YicC family protein (BP1587) in Bordetella pertussis

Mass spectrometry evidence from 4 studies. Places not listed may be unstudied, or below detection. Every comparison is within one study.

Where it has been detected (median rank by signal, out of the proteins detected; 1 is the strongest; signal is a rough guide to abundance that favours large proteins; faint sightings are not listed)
- cultured cells  #490 of 1500 (3 studies, 480 to 530)

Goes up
- iron-depleted vs iron-replete medium, wild type [Bordetella pertussis Tohama I cultured in Steiner-Scholte medium]: 6.9-fold (n=4)
- iron-depleted vs iron-replete medium, hfq mutant [Bordetella pertussis Tohama I cultured in Steiner-Scholte medium]: 2.3-fold (n=4)

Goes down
- hfq deletion vs wild type, both in iron-depleted medium [Bordetella pertussis Tohama I cultured in Steiner-Scholte medium]: 3.7-fold (n=4)